== Sus scrofa PLEKHA7 Pleckstrin homology domain containing A7 ==

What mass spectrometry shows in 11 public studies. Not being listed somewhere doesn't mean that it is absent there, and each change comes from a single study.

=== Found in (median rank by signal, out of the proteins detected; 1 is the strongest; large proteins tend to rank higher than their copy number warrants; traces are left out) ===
* kidney — #950 of 3300 (1 study)
* endometrium — #1600 of 5100 (1 study)
* granulosa cells — #1600 of 4300 (1 study)
* heart — #1300 of 2400 (1 study)
* caudate nucleus — #2500 of 5100 (1 study)
* pancreas — #2900 of 6500 (2 studies, 2000 to 3800)
* anterior pituitary cells — #3000 of 6400 (1 study)
* duodenum — #2200 of 3500 (1 study)
* pancreatic ductal organoids — #4000 of 8300 (1 study)
* liver — #3500 of 5600 (1 study)